Mus musculus Calsyntenin-2 (Clstn2)

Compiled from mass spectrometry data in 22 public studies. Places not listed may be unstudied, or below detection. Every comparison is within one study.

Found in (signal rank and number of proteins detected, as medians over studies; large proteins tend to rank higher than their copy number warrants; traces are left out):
- cerebrospinal fluid — #1200 of 1900 (3 studies, 1000 to 1400)
- cortical neurons — #3500 of 8600 (1 study)
- primary neurons — #3900 of 9200 (1 study)
- podocytes — #3900 of 7400 (1 study)
- hippocampus — #4300 of 7500 (4 studies, 2800 to 5200)
- striatum — #4600 of 8300 (2 studies, 3900 to 5400)
- brain — #5100 of 8300 (3 studies, 4300 to 5600)

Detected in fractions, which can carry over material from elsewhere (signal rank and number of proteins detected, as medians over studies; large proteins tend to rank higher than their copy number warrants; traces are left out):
- primary neurons, culture medium — #34 of 450 (2 studies, 31 to 38)
- primary neurons, secretome — #20 of 97 (1 study)
- SCLC cells, extracellular vesicles — #220 of 2300 (1 study)
- reprogrammed hepatocytes, culture medium — #280 of 1700 (1 study)

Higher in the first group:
- hippocampus of adult male C57BL/6N mice; pilocarpine-induced status epilepticus vs mock treatment, both 24 h after, diazepam given to both: 1.4-fold (n=4)

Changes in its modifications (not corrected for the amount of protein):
- S950 phosphorylation (Q9ER65): cortex of 4-6 week-old mice; TrkC D240A;D242A knock-in vs wild type: 2.2-fold lower (n=4)